== Gallus gallus CHAF1A – Chromatin assembly factor 1 subunit A [Q5R1T0] ==

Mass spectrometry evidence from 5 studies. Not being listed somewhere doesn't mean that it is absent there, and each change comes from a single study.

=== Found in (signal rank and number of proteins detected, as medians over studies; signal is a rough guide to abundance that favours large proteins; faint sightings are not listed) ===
- midbrain; no. 1000 of 5800 (1 study)
- bursa of Fabricius (Gallus gallus with Reticuloendotheliosis virus); no. 1000 of 5600 (1 study)
- DT40 cells; no. 2000 of 5100 (2 studies, 1800 to 2200)
- chondrogenic micromass culture; no. 2400 of 5900 (1 study)

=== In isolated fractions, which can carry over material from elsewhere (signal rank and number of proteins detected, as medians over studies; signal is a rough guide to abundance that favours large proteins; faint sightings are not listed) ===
- DT40 cells, chromatin; no. 1200 of 4200 (1 study)

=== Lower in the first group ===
- chondrogenic micromass cultures from chicken embryonic limb bud chondroprogenitor cells; day 15 vs day 1 of chondrogenic culture: 4.9-fold (n=3)
- chondrogenic micromass cultures from chicken embryonic limb bud chondroprogenitor cells; day 6 vs day 1 of chondrogenic culture: 6.5-fold (n=3)